# Dolichyl-diphosphooligosaccharide--protein glycosyltransferase subunit 3B (LOC100789480), Glycine max

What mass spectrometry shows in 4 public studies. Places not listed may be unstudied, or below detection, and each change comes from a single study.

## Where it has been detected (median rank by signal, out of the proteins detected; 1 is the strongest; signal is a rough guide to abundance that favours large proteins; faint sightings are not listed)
  root: #1400 of 5500 (1 study)
  radicle: #1400 of 3100 (1 study)
  alternative protein food: #2500 of 4300 (1 study)
  leaf: #4500 of 7200 (1 study)

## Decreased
  50 mM CaCl2 vs water [radicles of germinating soybean seeds]: 1.9× (n=3)